**Ventricular proteome of Trdn-as knockout versus wild-type mouse hearts**

Whole ventricular lysates from mice lacking the long non-coding RNA Trdn-as were compared with wild-type hearts by label-free mass spectrometry. Trdn-as is transcribed from the opposite strand of the triadin (Trdn) gene and is needed to end transcription at the cardiac-specific exon. Without it, the heart switches from the short cardiac triadin isoform TRISK32 to the long skeletal muscle isoform TRISK95. Triadin is a junctional sarcoplasmic reticulum protein of the calcium-release complex with the ryanodine receptor, junctin and calsequestrin.

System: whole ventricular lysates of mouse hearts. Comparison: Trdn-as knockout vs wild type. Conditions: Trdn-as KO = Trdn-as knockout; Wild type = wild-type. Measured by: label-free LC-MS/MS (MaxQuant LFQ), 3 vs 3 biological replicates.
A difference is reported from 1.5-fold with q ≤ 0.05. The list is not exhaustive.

Of 2322 proteins tested, 1 was higher and none lower in “Trdn-as KO” than in “Wild type”.

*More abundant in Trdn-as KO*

| symbol | protein | fold change | replicates agreeing | q |
| --- | --- | --- | --- | --- |
| Trdn | Triadin | 5.2x | 3/3 | 0.008 |

Triadin is higher in the knockout. Its rise most likely reflects the appearance of TRISK95, whose long skeletal C-terminal region supplies peptides not found in the cardiac isoform. It need not mean more triadin molecules overall.